BT_0134 – DUF3037 domain-containing protein, Bacteroides thetaiotaomicron

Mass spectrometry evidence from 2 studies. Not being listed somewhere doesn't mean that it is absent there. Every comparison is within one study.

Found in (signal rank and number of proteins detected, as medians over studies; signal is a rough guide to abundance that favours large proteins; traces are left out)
* cultured cells (Bacteroides thetaiotaomicron with Agathobacter rectalis) | no. 910 of 2000 (1 study)
* cultured cells | no. 1100 of 2000 (1 study)

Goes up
* BT1221 (G6PDH) deletion vs wild type — whole cells of Bacteroides thetaiotaomicron VPI-5482 — 1.5-fold (n=6)
* rokA (glucokinase) deletion vs wild type — whole cells of Bacteroides thetaiotaomicron VPI-5482 — 1.6-fold (n=5)